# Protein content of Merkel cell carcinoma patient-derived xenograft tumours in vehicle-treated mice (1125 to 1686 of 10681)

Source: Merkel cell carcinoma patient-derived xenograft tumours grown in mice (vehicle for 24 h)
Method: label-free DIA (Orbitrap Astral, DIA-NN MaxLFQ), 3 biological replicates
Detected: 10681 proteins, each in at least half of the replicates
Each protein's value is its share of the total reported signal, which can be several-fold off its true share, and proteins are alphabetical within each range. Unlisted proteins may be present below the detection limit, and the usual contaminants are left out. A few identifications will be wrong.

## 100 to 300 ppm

| Gene | Description |
| --- | --- |
| AAMP | Angio-associated migratory cell protein |
| ABCE1 | ATP-binding cassette sub-family E member 1 |
| ABHD14B | Putative protein-lysine deacylase ABHD14B |
| ACO1 | Cytoplasmic aconitate hydratase |
| ACSL1 | Long-chain-fatty-acid--CoA ligase 1 |
| ACTR1A | Alpha-centractin |
| ACYP1 | Acylphosphatase-1 |
| ADI1 | Acireductone dioxygenase |
| ADSL | Adenylosuccinate lyase |
| AEBP1 | Adipocyte enhancer-binding protein 1 |
| AFG3L2 | Mitochondrial inner membrane m-AAA protease component AFG3L2 |
| AFM | Afamin |
| AGO2 | Protein argonaute-2 |
| AHNAK2 | Protein AHNAK2 |
| AIFM1 | Apoptosis-inducing factor 1, mitochondrial |
| AIMP1 | Aminoacyl tRNA synthase complex-interacting multifunctional protein 1 |
| AK1 | Adenylate kinase isoenzyme 1 |
| AK4 | Adenylate kinase 4, mitochondrial |
| AKAP1 | A-kinase anchor protein 1, mitochondrial |
| AKAP8L | A-kinase anchor protein 8-like |
| AKR1A1 | Aldo-keto reductase family 1 member A1 |
| ALDH18A1 | Delta-1-pyrroline-5-carboxylate synthase |
| ALDH3A2 | Aldehyde dehydrogenase family 3 member A2 |
| ALDH5A1 | Succinate-semialdehyde dehydrogenase, mitochondrial |
| ALDOC | Fructose-bisphosphate aldolase C |
| ANP32E | Acidic leucine-rich nuclear phosphoprotein 32 family member E |
| AP1M1 | AP-1 complex subunit mu-1 |
| AP2B1 | AP-2 complex subunit beta |
| AP2M1 | AP-2 complex subunit mu |
| AP2S1 | AP-2 complex subunit sigma |
| AP3B2 | AP-3 complex subunit beta-2 |
| APEH | Acylamino-acid-releasing enzyme |
| APOE | Apolipoprotein E |
| ARF5 | ADP-ribosylation factor 5 |
| ARL6IP5 | PRA1 family protein 3 |
| ARL8B | ADP-ribosylation factor-like protein 8B |
| ARMC8 | Armadillo repeat-containing protein 8 |
| ARMT1 | Damage-control phosphatase ARMT1 |
| ARPIN | Arpin |
| ASRGL1 | Isoaspartyl peptidase/L-asparaginase |
| ATAD1 | Outer mitochondrial transmembrane helix translocase |
| ATP1B3 | Sodium/potassium-transporting ATPase subunit beta-3 |
| ATP2B4 | Plasma membrane calcium-transporting ATPase 4 |
| ATP2C1 | Calcium-transporting ATPase type 2C member 1 |
| ATP5MF | ATP synthase F(0) complex subunit f, mitochondrial |
| ATP6AP1 | V-type proton ATPase subunit S1 |
| ATP6V0A1 | V-type proton ATPase 116 kDa subunit a 1 |
| ATP6V1D | V-type proton ATPase subunit D |
| ATXN2L | Ataxin-2-like protein |
| B2M | Beta-2-microglobulin |
| BAG5 | BAG family molecular chaperone regulator 5 |
| BAZ1B | Tyrosine-protein kinase BAZ1B |
| BCL7A | B-cell CLL/lymphoma 7 protein family member A |
| BDH1 | D-beta-hydroxybutyrate dehydrogenase, mitochondrial |
| BLTP3A | Bridge-like lipid transfer protein family member 3A |
| BOLA2 | BolA-like protein 2 |
| BOP1 | Ribosome biogenesis protein BOP1 |
| BRI3BP | BRI3-binding protein |
| BRIX1 | Ribosome biogenesis protein BRX1 homolog |
| BUD23 | 18S rRNA (guanine-N(7))-methyltransferase |
| C8orf82 | UPF0598 protein C8orf82 |
| CAB39 | Calcium-binding protein 39 |
| CACYBP | Calcyclin-binding protein |
| CALD1 | Caldesmon |
| CAPN1 | Calpain-1 catalytic subunit |
| CAPNS1 | Calpain small subunit 1 |
| CAPRIN1 | Caprin-1 |
| CAVIN1 | Caveolae-associated protein 1 |
| CCDC124 | Coiled-coil domain-containing protein 124 |
| CCNT1 | Cyclin-T1 |
| CDC34 | Ubiquitin-conjugating enzyme E2 R1 |
| CDC73 | Parafibromin |
| CDH2 | Cadherin-2 |
| CDK1 | Cyclin-dependent kinase 1 |
| CDK4 | Cyclin-dependent kinase 4 |
| CDKN2A | Cyclin-dependent kinase inhibitor 2A |
| CELF1 | CUGBP Elav-like family member 1 |
| CEP135 | Centrosomal protein of 135 kDa |
| CFAP20 | Cilia- and flagella-associated protein 20 |
| CGGBP1 | CGG triplet repeat-binding protein 1 |
| CHMP1A | Charged multivesicular body protein 1a |
| CHTOP | Chromatin target of PRMT1 protein |
| CIAPIN1 | Anamorsin |
| CISD2 | CDGSH iron-sulfur domain-containing protein 2 |
| CLINT1 | Clathrin interactor 1 |
| CLNS1A | Methylosome subunit pICln |
| CMIP | C-Maf-inducing protein |
| CNDP2 | Cytosolic non-specific dipeptidase |
| CNN2 | Calponin-2 |
| CNOT1 | CCR4-NOT transcription complex subunit 1 |
| CNPY2 | Protein canopy homolog 2 |
| CNTLN | Centlein |
| COL6A3 | Collagen alpha-3(VI) chain |
| COPB1 | Coatomer subunit beta |
| COPS2 | COP9 signalosome complex subunit 2 |
| COPS3 | COP9 signalosome complex subunit 3 |
| COPS8 | COP9 signalosome complex subunit 8 |
| COQ9 | Ubiquinone biosynthesis protein COQ9, mitochondrial |
| CORO1B | Coronin-1B |
| COX6A1 | Cytochrome c oxidase subunit 6A1, mitochondrial |
| CPNE3 | Copine-3 |
| CRKL | Crk-like protein |
| CSTF1 | Cleavage stimulation factor subunit 1 |
| CSTF2 | Cleavage stimulation factor subunit 2 |
| CSTF2T | Cleavage stimulation factor subunit 2 tau variant |
| CSTF3 | Cleavage stimulation factor subunit 3 |
| CTCF | Transcriptional repressor CTCF |
| CTNND1 | Catenin delta-1 |
| CTPS1 | CTP synthase 1 |
| CUL1 | Cullin-1 |
| CUL4A | Cullin-4A |
| CUL4B | Cullin-4B |
| CUTA | Protein CutA |
| CYB5R1 | NADH-cytochrome b5 reductase 1 |
| CYFIP2 | Cytoplasmic FMR1-interacting protein 2 |
| CZIB | CXXC motif containing zinc binding protein |
| D2HGDH | D-2-hydroxyglutarate dehydrogenase, mitochondrial |
| DBN1 | Drebrin |
| DBNL | Drebrin-like protein |
| DBR1 | Lariat debranching enzyme |
| DCDC2 | Doublecortin domain-containing protein 2 |
| DCTN2 | Dynactin subunit 2 |
| DDAH1 | N(G),N(G)-dimethylarginine dimethylaminohydrolase 1 |
| DDB2 | DNA damage-binding protein 2 |
| DDX18 | ATP-dependent RNA helicase DDX18 |
| DDX21 | Nucleolar RNA helicase 2 |
| DHCR24 | Delta(24)-sterol reductase |
| DHTKD1 | 2-oxoadipate dehydrogenase complex component E1 |
| DHX30 | ATP-dependent RNA helicase DHX30 |
| DHX36 | ATP-dependent DNA/RNA helicase DHX36 |
| DIABLO | Diablo IAP-binding mitochondrial protein |
| DNAJA3 | DnaJ homolog subfamily A member 3, mitochondrial |
| DNAJB1 | DnaJ homolog subfamily B member 1 |
| DNAJC16 | DnaJ homolog subfamily C member 16 |
| DNAJC19 | Mitochondrial import inner membrane translocase subunit TIM14 |
| DNM1L | Dynamin-1-like protein |
| DPYSL2 | Dihydropyrimidinase-related protein 2 |
| DPYSL4 | Dihydropyrimidinase-related protein 4 |
| DR1 | Protein Dr1 |
| DRAP1 | Dr1-associated corepressor |
| DTYMK | Thymidylate kinase |
| EBP | 3-beta-hydroxysteroid-Delta(8),Delta(7)-isomerase |
| EDC4 | Enhancer of mRNA-decapping protein 4 |
| EHD1 | EH domain-containing protein 1 |
| EIF1B | Eukaryotic translation initiation factor 1b |
| EIF3B | Eukaryotic translation initiation factor 3 subunit B |
| EIF3C | Eukaryotic translation initiation factor 3 subunit C |
| EIF3F | Eukaryotic translation initiation factor 3 subunit F |
| EIF3H | Eukaryotic translation initiation factor 3 subunit H |
| EIF3I | Eukaryotic translation initiation factor 3 subunit I |
| EIF3J | Eukaryotic translation initiation factor 3 subunit J |
| EIF3L | Eukaryotic translation initiation factor 3 subunit L |
| EIF4G2 | Eukaryotic translation initiation factor 4 gamma 2 |
| EIF5B | Eukaryotic translation initiation factor 5B |
| EML4 | Echinoderm microtubule-associated protein-like 4 |
| ERI3 | ERI1 exoribonuclease 3 |
| ESYT1 | Extended synaptotagmin-1 |
| ETFDH | Electron transfer flavoprotein-ubiquinone oxidoreductase, mitochondrial |
| EXD2 | Exonuclease 3'-5' domain-containing protein 2 |
| EXOSC10 | Exosome complex component 10 |
| EXOSC5 | Exosome complex component RRP46 |
| F10 | Coagulation factor X |
| F11R | Junctional adhesion molecule A |
| F13A1 | Coagulation factor XIII A chain |
| FAHD1 | Oxaloacetate tautomerase FAHD1, mitochondrial |
| FAM136A | Protein FAM136A |
| FAM3C | Protein FAM3C |
| FBLN2 | Fibulin-2 |
| FBXO7 | F-box only protein 7 |
| FERMT3 | Fermitin family homolog 3 |
| FILIP1L | Filamin A-interacting protein 1-like |
| FIS1 | Mitochondrial fission 1 protein |
| FLNB | Filamin-B |
| FLYWCH2 | FLYWCH family member 2 |
| FTO | Alpha-ketoglutarate-dependent dioxygenase FTO |
| FUBP3 | Far upstream element-binding protein 3 |
| FXR1 | RNA-binding protein FXR1 |
| GAMT | Guanidinoacetate N-methyltransferase |
| GAR1 | H/ACA ribonucleoprotein complex subunit 1 |
| GARS1 | Glycine--tRNA ligase |
| GATAD2B | Transcriptional repressor p66-beta |
| GATM | Glycine amidinotransferase, mitochondrial |
| GBE1 | 1,4-alpha-glucan-branching enzyme |
| GCC1 | GRIP and coiled-coil domain-containing protein 1 |
| GCSH | Glycine cleavage system H protein, mitochondrial |
| GFPT1 | Glutamine--fructose-6-phosphate aminotransferase [isomerizing] 1 |
| GLG1 | Golgi apparatus protein 1 |
| GLS | Glutaminase kidney isoform, mitochondrial |
| GMPPB | Mannose-1-phosphate guanylyltransferase catalytic subunit beta |
| GNL1 | Guanine nucleotide-binding protein-like 1 |
| GPATCH8 | G patch domain-containing protein 8 |
| GPS1 | COP9 signalosome complex subunit 1 |
| GPX1 | Glutathione peroxidase 1 |
| GPX7 | Glutathione peroxidase 7 |
| GSE1 | Genetic suppressor element 1 |
| GSR | Glutathione reductase, mitochondrial |
| GSTZ1 | Maleylacetoacetate isomerase |
| GUK1 | Guanylate kinase |
| HACD2 | Very-long-chain (3R)-3-hydroxyacyl-CoA dehydratase 2 |
| HACD3 | Very-long-chain (3R)-3-hydroxyacyl-CoA dehydratase 3 |
| HAGH | Hydroxyacylglutathione hydrolase, mitochondrial |
| HAT1 | Histone acetyltransferase type B catalytic subunit |
| HDGFL2 | Hepatoma-derived growth factor-related protein 2 |
| HDLBP | Vigilin |
| HEBP2 | Heme-binding protein 2 |
| HGS | Hepatocyte growth factor-regulated tyrosine kinase substrate |
| HK1 | Hexokinase-1 |
| HMGN1 | Non-histone chromosomal protein HMG-14 |
| HPCAL1 | Hippocalcin-like protein 1 |
| HRAS | GTPase HRas |
| HSD17B4 | Peroxisomal multifunctional enzyme type 2 |
| HSDL2 | Hydroxysteroid dehydrogenase-like protein 2 |
| IAH1 | Isoamyl acetate-hydrolyzing esterase 1 homolog |
| IARS1 | Isoleucine--tRNA ligase, cytoplasmic |
| IDH1 | Isocitrate dehydrogenase [NADP] cytoplasmic |
| IDH3G | Isocitrate dehydrogenase [NAD] subunit gamma, mitochondrial |
| IGF2R | Cation-independent mannose-6-phosphate receptor |
| ILKAP | Integrin-linked kinase-associated serine/threonine phosphatase 2C |
| IMPA1 | Inositol monophosphatase 1 |
| INA | Alpha-internexin |
| INSM1 | Insulinoma-associated protein 1 |
| IPO9 | Importin-9 |
| IRF2BP1 | Interferon regulatory factor 2-binding protein 1 |
| IST1 | IST1 homolog |
| ITIH2 | Inter-alpha-trypsin inhibitor heavy chain H2 |
| ITIH4 | Inter-alpha-trypsin inhibitor heavy chain H4 |
| ITPA | Inosine triphosphate pyrophosphatase |
| KHDRBS3 | KH domain-containing, RNA-binding, signal transduction-associated protein 3 |
| KIF5C | Kinesin heavy chain isoform 5C |
| KTN1 | Kinectin |
| LARP1 | La-related protein 1 |
| LARS1 | Leucine--tRNA ligase, cytoplasmic |
| LDB3 | LIM domain-binding protein 3 |
| LETM1 | Mitochondrial proton/calcium exchanger protein |
| LGMN | Legumain |
| LMAN1 | Protein ERGIC-53 |
| LRBA | Lipopolysaccharide-responsive and beige-like anchor protein |
| LRPAP1 | Alpha-2-macroglobulin receptor-associated protein |
| LSM14A | Protein LSM14 homolog A |
| LSM7 | U6 snRNA-associated Sm-like protein LSm7 |
| LTA4H | Leukotriene A-4 hydrolase |
| LYPLA1 | Acyl-protein thioesterase 1 |
| MAD2L1 | Mitotic spindle assembly checkpoint protein MAD2A |
| MAP7D2 | MAP7 domain-containing protein 2 |
| MAPK1 | Mitogen-activated protein kinase 1 |
| MAPK13 | Mitogen-activated protein kinase 13 |
| MAT2A | S-adenosylmethionine synthase isoform type-2 |
| MAZ | Myc-associated zinc finger protein |
| MBNL1 | Muscleblind-like protein 1 |
| MBP | Myelin basic protein |
| MDK | Midkine |
| ME2 | NAD-dependent malic enzyme, mitochondrial |
| MEAF6 | Chromatin modification-related protein MEAF6 |
| METAP1 | Methionine aminopeptidase 1 |
| MGST1 | Microsomal glutathione S-transferase 1 |
| MMUT | Methylmalonyl-CoA mutase, mitochondrial |
| MOGS | Mannosyl-oligosaccharide glucosidase |
| MOV10 | Helicase MOV-10 |
| MRI1 | Methylthioribose-1-phosphate isomerase |
| MRPL11 | Large ribosomal subunit protein uL11m |
| MRPL18 | Large ribosomal subunit protein uL18m |
| MRPL19 | Large ribosomal subunit protein bL19m |
| MRPL22 | Large ribosomal subunit protein uL22m |
| MRPL23 | Large ribosomal subunit protein uL23m |
| MRPL28 | Large ribosomal subunit protein bL28m |
| MRPL37 | Large ribosomal subunit protein mL37 |
| MRPL47 | Large ribosomal subunit protein uL29m |
| MRPS12 | Small ribosomal subunit protein uS12m |
| MRPS18A | Large ribosomal subunit protein mL66 |
| MRPS23 | Small ribosomal subunit protein mS23 |
| MRPS28 | Small ribosomal subunit protein bS1m |
| MRPS6 | Small ribosomal subunit protein bS6m |
| MT-ATP6 | ATP synthase F(0) complex subunit a |
| MT2A | Metallothionein-2 |
| MTA1 | Metastasis-associated protein MTA1 |
| MTAP | S-methyl-5'-thioadenosine phosphorylase |
| MTDH | Protein LYRIC |
| MTREX | Exosome RNA helicase MTR4 |
| MTX1 | Metaxin-1 |
| MTX2 | Metaxin-2 |
| MYH10 | Myosin-10 |
| MYO1D | Unconventional myosin-Id |
| NAA10 | N-alpha-acetyltransferase 10 |
| NAE1 | NEDD8-activating enzyme E1 regulatory subunit |
| NAMPT | Nicotinamide phosphoribosyltransferase |
| NCAM1 | Neural cell adhesion molecule 1 |
| NCAPD3 | Condensin-2 complex subunit D3 |
| NCBP2 | Nuclear cap-binding protein subunit 2 |
| NCKAP1 | Nck-associated protein 1 |
| NDUFA11 | NADH dehydrogenase [ubiquinone] 1 alpha subcomplex subunit 11 |
| NDUFA12 | NADH dehydrogenase [ubiquinone] 1 alpha subcomplex subunit 12 |
| NDUFA2 | NADH dehydrogenase [ubiquinone] 1 alpha subcomplex subunit 2 |
| NDUFA4L2 | NADH dehydrogenase [ubiquinone] 1 alpha subcomplex subunit 4-like 2 |
| NDUFA5 | NADH dehydrogenase [ubiquinone] 1 alpha subcomplex subunit 5 |
| NDUFA6 | NADH dehydrogenase [ubiquinone] 1 alpha subcomplex subunit 6 |
| NDUFB5 | NADH dehydrogenase [ubiquinone] 1 beta subcomplex subunit 5, mitochondrial |
| NDUFS4 | NADH dehydrogenase [ubiquinone] iron-sulfur protein 4, mitochondrial |
| NDUFS8 | NADH dehydrogenase [ubiquinone] iron-sulfur protein 8, mitochondrial |
| NDUFV3 | NADH dehydrogenase [ubiquinone] flavoprotein 3, mitochondrial |
| NEUROD2 | Neurogenic differentiation factor 2 |
| NFIC | Nuclear factor 1 C-type |
| NFXL1 | NF-X1-type zinc finger protein NFXL1 |
| NHLRC2 | NHL repeat-containing protein 2 |
| NHP2 | H/ACA ribonucleoprotein complex subunit 2 |
| NIPSNAP2 | Protein NipSnap homolog 2 |
| NOMO1 | BOS complex subunit NOMO1 |
| NOP2 | 28S rRNA (cytosine(4447)-C(5))-methyltransferase |
| NOSIP | Nitric oxide synthase-interacting protein |
| NPTXR | Neuronal pentraxin receptor |
| NRM | Nurim |
| NSF | Vesicle-fusing ATPase |
| NSFL1C | NSFL1 cofactor p47 |
| NSUN2 | RNA cytosine C(5)-methyltransferase NSUN2 |
| NT5DC2 | 5'-nucleotidase domain-containing protein 2 |
| NT5DC3 | 5'-nucleotidase domain-containing protein 3 |
| NUDCD2 | NudC domain-containing protein 2 |
| NUDT16L1 | Tudor-interacting repair regulator protein |
| NUP160 | Nuclear pore complex protein Nup160 |
| NUP85 | Nuclear pore complex protein Nup85 |
| NUP98 | Nuclear pore complex protein Nup98-Nup96 |
| OXA1L | Mitochondrial inner membrane protein OXA1L |
| OXSR1 | Serine/threonine-protein kinase OSR1 |
| PACSIN2 | Protein kinase C and casein kinase substrate in neurons protein 2 |
| PAFAH1B1 | Platelet-activating factor acetylhydrolase IB subunit beta |
| PAPOLA | Poly(A) polymerase alpha |
| PCYOX1 | Prenylcysteine oxidase 1 |
| PDCD10 | Programmed cell death protein 10 |
| PDK1 | [Pyruvate dehydrogenase (acetyl-transferring)] kinase isozyme 1, mitochondrial |
| PDS5A | Sister chromatid cohesion protein PDS5 homolog A |
| PDS5B | Sister chromatid cohesion protein PDS5 homolog B |
| PDZRN4 | PDZ domain-containing RING finger protein 4 |
| PELP1 | Proline-, glutamic acid- and leucine-rich protein 1 |
| PFDN1 | Prefoldin subunit 1 |
| PFN3 | Profilin-3 |
| PGM2 | Phosphopentomutase |
| PGP | Glycerol-3-phosphate phosphatase |
| PHAX | Phosphorylated adapter RNA export protein |
| PIGT | GPI-anchor transamidase component PIGT |
| PITHD1 | PITH domain-containing protein 1 |
| PITRM1 | Presequence protease, mitochondrial |
| PLRG1 | Pleiotropic regulator 1 |
| PMVK | Phosphomevalonate kinase |
| PNN | Pinin |
| PNO1 | RNA-binding protein PNO1 |
| PODXL | Podocalyxin |
| POGLUT3 | Protein O-glucosyltransferase 3 |
| POLD1 | DNA polymerase delta catalytic subunit |
| POLDIP3 | Polymerase delta-interacting protein 3 |
| POLE3 | DNA polymerase epsilon subunit 3 |
| POLR2B | DNA-directed RNA polymerase II subunit RPB2 |
| POLR2C | DNA-directed RNA polymerase II subunit RPB3 |
| POSTN | Periostin |
| POTEJ | POTE ankyrin domain family member J |
| POU4F3 | POU domain, class 4, transcription factor 3 |
| PPA2 | Inorganic pyrophosphatase 2, mitochondrial |
| PPAN | Suppressor of SWI4 1 homolog |
| PPAT | Amidophosphoribosyltransferase |
| PPHLN1 | Periphilin-1 |
| PPIE | Peptidyl-prolyl cis-trans isomerase E |
| PPIF | Peptidyl-prolyl cis-trans isomerase F, mitochondrial |
| PPP1R21 | Protein phosphatase 1 regulatory subunit 21 |
| PPP3CA | Protein phosphatase 3 catalytic subunit alpha |
| PRKACA | cAMP-dependent protein kinase catalytic subunit alpha |
| PRMT5 | Protein arginine N-methyltransferase 5 |
| PRPF31 | U4/U6 small nuclear ribonucleoprotein Prp31 |
| PRPF38B | Pre-mRNA-splicing factor 38B |
| PRPF40A | Pre-mRNA-processing factor 40 homolog A |
| PRRC2A | Protein PRRC2A |
| PRRC2C | Protein PRRC2C |
| PSMB7 | Proteasome subunit beta type-7 |
| PSMB8 | Proteasome subunit beta type-8 |
| PSMD12 | 26S proteasome non-ATPase regulatory subunit 12 |
| PSMD13 | 26S proteasome non-ATPase regulatory subunit 13 |
| PSMD2 | 26S proteasome non-ATPase regulatory subunit 2 |
| PSMD4 | 26S proteasome non-ATPase regulatory subunit 4 |
| PSMD5 | 26S proteasome non-ATPase regulatory subunit 5 |
| PSMD7 | 26S proteasome non-ATPase regulatory subunit 7 |
| PSMD8 | 26S proteasome non-ATPase regulatory subunit 8 |
| PSMF1 | Proteasome inhibitor PI31 subunit |
| PSMG2 | Proteasome assembly chaperone 2 |
| PTGR1 | Prostaglandin reductase 1 |
| PTPN1 | Tyrosine-protein phosphatase non-receptor type 1 |
| PTRHD1 | Putative peptidyl-tRNA hydrolase PTRHD1 |
| PUM1 | Pumilio homolog 1 |
| PYCR2 | Pyrroline-5-carboxylate reductase 2 |
| PYGB | Glycogen phosphorylase, brain form |
| QDPR | Dihydropteridine reductase |
| RAB33B | Ras-related protein Rab-33B |
| RAB35 | Ras-related protein Rab-35 |
| RAB3A | Ras-related protein Rab-3A |
| RAD50 | DNA repair protein RAD50 |
| RALA | Ras-related protein Ral-A |
| RANBP2 | E3 SUMO-protein ligase RanBP2 |
| RAP1A | Ras-related protein Rap-1A |
| RAP1GDS1 | Rap1 GTPase-GDP dissociation stimulator 1 |
| RAVER1 | Ribonucleoprotein PTB-binding 1 |
| RBM12 | RNA-binding protein 12 |
| RBM22 | Pre-mRNA-splicing factor RBM22 |
| RBM25 | RNA-binding protein 25 |
| RBX1 | E3 ubiquitin-protein ligase RBX1 |
| RCOR1 | REST corepressor 1 |
| RDH11 | Retinol dehydrogenase 11 |
| RER1 | Protein RER1 |
| REXO2 | Oligoribonuclease, mitochondrial |
| RHEB | GTP-binding protein Rheb |
| RNF20 | E3 ubiquitin-protein ligase BRE1A |
| RNPEP | Aminopeptidase B |
| RO60 | RNA-binding protein RO60 |
| RPL39/RPL39P5 | Large ribosomal subunit protein eL39 |
| RPL7L1 | Ribosomal protein uL30-like |
| RPRD1B | Regulation of nuclear pre-mRNA domain-containing protein 1B |
| RPS15 | Small ribosomal subunit protein uS19 |
| RPS6KA1 | Ribosomal protein S6 kinase alpha-1 |
| RTF1 | RNA polymerase-associated protein RTF1 homolog |
| RTN1 | Reticulon-1 |
| S100A1 | Protein S100-A1 |
| SAR1A | Small COPII coat GTPase SAR1A |
| SCAF8 | SR-related and CTD-associated factor 8 |
| SCARB2 | Lysosome membrane protein 2 |
| SCCPDH | Saccharopine dehydrogenase-like oxidoreductase |
| SCML2 | Sex comb on midleg-like protein 2 |
| SCPEP1 | Retinoid-inducible serine carboxypeptidase |
| SCRN1 | Secernin-1 |
| SEC11A | Signal peptidase complex catalytic subunit SEC11A |
| SEC11C | Signal peptidase complex catalytic subunit SEC11C |
| SEC13 | Protein SEC13 homolog |
| SEC24A | Protein transport protein Sec24A |
| SF3B4 | Splicing factor 3B subunit 4 |
| SGTA | Small glutamine-rich tetratricopeptide repeat-containing protein alpha |
| SH3BGRL | Adapter SH3BGRL |
| SH3GL1 | Endophilin-A2 |
| SHTN1 | Shootin-1 |
| SIN3A | Paired amphipathic helix protein Sin3a |
| SKIC3 | Superkiller complex protein 3 |
| SLAIN1 | SLAIN motif-containing protein 1 |
| SLC25A12 | Electrogenic aspartate/glutamate antiporter SLC25A12, mitochondrial |
| SMARCD1 | SWI/SNF-related matrix-associated actin-dependent regulator of chromatin subfamily D member 1 |
| SMC1B | Structural maintenance of chromosomes protein 1B |
| SMC2 | Structural maintenance of chromosomes protein 2 |
| SMC4 | Structural maintenance of chromosomes protein 4 |
| SNRPC | U1 small nuclear ribonucleoprotein C |
| SNW1 | SNW domain-containing protein 1 |
| SNX12 | Sorting nexin-12 |
| SNX2 | Sorting nexin-2 |
| SP3 | Transcription factor Sp3 |
| SPCS2 | Signal peptidase complex subunit 2 |
| SPCS3 | Signal peptidase complex subunit 3 |
| SPTBN2 | Spectrin beta chain, non-erythrocytic 2 |
| SREBF1 | Sterol regulatory element-binding protein 1 |
| SRM | Spermidine synthase |
| SRP54 | Signal recognition particle subunit SRP54 |
| SRP72 | Signal recognition particle subunit SRP72 |
| SRPK1 | SRSF protein kinase 1 |
| SRPRB | Signal recognition particle receptor subunit beta |
| SRSF10 | Serine/arginine-rich splicing factor 10 |
| STAG2 | Cohesin subunit SA-2 |
| STAMBP | STAM-binding protein |
| STOML2 | Stomatin-like protein 2, mitochondrial |
| STT3B | Dolichyl-diphosphooligosaccharide--protein glycosyltransferase subunit STT3B |
| SUCLA2 | Succinate--CoA ligase [ADP-forming] subunit beta, mitochondrial |
| SUCLG2 | Succinate--CoA ligase [GDP-forming] subunit beta, mitochondrial |
| SUGP2 | SURP and G-patch domain-containing protein 2 |
| SUN2 | SUN domain-containing protein 2 |
| SUZ12 | Polycomb protein SUZ12 |
| SYMPK | Symplekin |
| SYNE2 | Nesprin-2 |
| SYP | Synaptophysin |
| TBL3 | Transducin beta-like protein 3 |
| TCEAL3 | Transcription elongation factor A protein-like 3 |
| TCP11L2 | T-complex protein 11-like protein 2 |
| TFAP2B | Transcription factor AP-2-beta |
| TFIP11 | Tuftelin-interacting protein 11 |
| TFRC | Transferrin receptor protein 1 |
| THBS1 | Thrombospondin-1 |
| THOC3 | THO complex subunit 3 |
| THOC6 | THO complex subunit 6 |
| THOP1 | Thimet oligopeptidase |
| TIMM50 | Mitochondrial import inner membrane translocase subunit TIM50 |
| TIMM9 | Mitochondrial import inner membrane translocase subunit Tim9 |
| TIPRL | TIP41-like protein |
| TM9SF2 | Transmembrane 9 superfamily member 2 |
| TM9SF3 | Transmembrane 9 superfamily member 3 |
| TMED4 | Transmembrane emp24 domain-containing protein 4 |
| TMED9 | Transmembrane emp24 domain-containing protein 9 |
| TMEM70 | Transmembrane protein 70, mitochondrial |
| TMX4 | Thioredoxin-related transmembrane protein 4 |
| TOMM22 | Mitochondrial import receptor subunit TOM22 homolog |
| TOP2A | DNA topoisomerase 2-alpha |
| TP53RK | EKC/KEOPS complex subunit TP53RK |
| TPR | Nucleoprotein TPR |
| TRAPPC3 | Trafficking protein particle complex subunit 3 |
| TRIM25 | E3 ubiquitin/ISG15 ligase TRIM25 |
| TRMT10C | tRNA methyltransferase 10 homolog C |
| TRMT112 | Multifunctional methyltransferase subunit TRM112-like protein |
| TRRAP | Transformation/transcription domain-associated protein |
| TSNAX | Translin-associated protein X |
| TSTD1 | Thiosulfate:glutathione sulfurtransferase |
| TTLL12 | Tubulin--tyrosine ligase-like protein 12 |
| TXNDC12 | Thioredoxin domain-containing protein 12 |
| TXNL1 | Thioredoxin-like protein 1 |
| UBE2V1 | Ubiquitin-conjugating enzyme E2 variant 1 |
| UBFD1 | Ubiquitin domain-containing protein UBFD1 |
| UBLCP1 | Ubiquitin-like domain-containing CTD phosphatase 1 |
| UBQLN4 | Ubiquilin-4 |
| UBXN1 | UBX domain-containing protein 1 |
| UCHL3 | Ubiquitin carboxyl-terminal hydrolase isozyme L3 |
| UFD1 | Ubiquitin recognition factor in ER-associated degradation protein 1 |
| UGP2 | UTP--glucose-1-phosphate uridylyltransferase |
| UGT8 | 2-hydroxyacylsphingosine 1-beta-galactosyltransferase |
| UNG | Uracil-DNA glycosylase |
| UPF1 | Regulator of nonsense transcripts 1 |
| UROD | Uroporphyrinogen decarboxylase |
| USO1 | General vesicular transport factor p115 |
| VAT1 | Synaptic vesicle membrane protein VAT-1 homolog |
| VBP1 | Prefoldin subunit 3 |
| VCL | Vinculin |
| VGF | Neurosecretory protein VGF |
| VPS25 | Vacuolar protein-sorting-associated protein 25 |
| VPS26A | Vacuolar protein sorting-associated protein 26A |
| VPS26B | Vacuolar protein sorting-associated protein 26B |
| VRK1 | Serine/threonine-protein kinase VRK1 |
| VWA5A | von Willebrand factor A domain-containing protein 5A |
| WBP2 | WW domain-binding protein 2 |
| WDR43 | WD repeat-containing protein 43 |
| XAB2 | Pre-mRNA-splicing factor SYF1 |
| XYLB | Xylulose kinase |
| YKT6 | Synaptobrevin homolog YKT6 |
| YTHDC1 | YTH domain-containing protein 1 |
| ZFR | Zinc finger RNA-binding protein |
| ZMAT2 | Zinc finger matrin-type protein 2 |
| ZNF264 | Zinc finger protein 264 |
| ZNF512 | Zinc finger protein 512 |
| ZNF579 | Zinc finger protein 579 |
| ZNF808 | Zinc finger protein 808 |

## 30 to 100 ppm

| Gene | Name |
| --- | --- |
| ACAD9 | Complex I assembly factor ACAD9, mitochondrial |
| ACTL6B | Actin-like protein 6B |
| ARFGEF2 | Brefeldin A-inhibited guanine nucleotide-exchange protein 2 |
| ARGLU1 | Arginine and glutamate-rich protein 1 |
| ARHGEF1 | Rho guanine nucleotide exchange factor 1 |
| BLVRA | Biliverdin reductase A |
| BRD4 | Bromodomain-containing protein 4 |
| CBR1 | Carbonyl reductase [NADPH] 1 |
| CDC5L | Cell division cycle 5-like protein |
| CKAP5 | Cytoskeleton-associated protein 5 |
| ERGIC1 | Endoplasmic reticulum-Golgi intermediate compartment protein 1 |
| FN3KRP | Ketosamine-3-kinase |
| GLUD1 | Glutamate dehydrogenase 1, mitochondrial |
| IVD | Isovaleryl-CoA dehydrogenase, mitochondrial |
| MDN1 | Midasin |
| NOPCHAP1 | NOP protein chaperone 1 |
| PDLIM3 | PDZ and LIM domain protein 3 |
| QARS1 | Glutamine--tRNA ligase |
| RIF1 | Telomere-associated protein RIF1 |
| SDF2L1 | Stromal cell-derived factor 2-like protein 1 |
| SLC25A24 | Mitochondrial adenyl nucleotide antiporter SLC25A24 |
| TMX3 | Protein disulfide-isomerase TMX3 |
| TYMS | Thymidylate synthase |
| UBA3 | NEDD8-activating enzyme E1 catalytic subunit |
| UBAP2L | Ubiquitin-associated protein 2-like |
| UCHL5 | Ubiquitin carboxyl-terminal hydrolase isozyme L5 |
| UMPS | Uridine 5'-monophosphate synthase |
| WDR70 | WD repeat-containing protein 70 |